Sus scrofa PSMG4, Proteasome assembly chaperone 4

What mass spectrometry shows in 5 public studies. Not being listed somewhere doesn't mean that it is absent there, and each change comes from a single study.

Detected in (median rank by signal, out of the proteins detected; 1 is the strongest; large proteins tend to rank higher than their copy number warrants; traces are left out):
pancreas	no. 3500 of 6000 (1 study)
pituitary gland	no. 3600 of 6400 (1 study)
caudate nucleus	no. 3300 of 5100 (1 study)
liver	no. 3500 of 5600 (1 study)
pancreatic ductal organoids	no. 5000 of 8300 (1 study)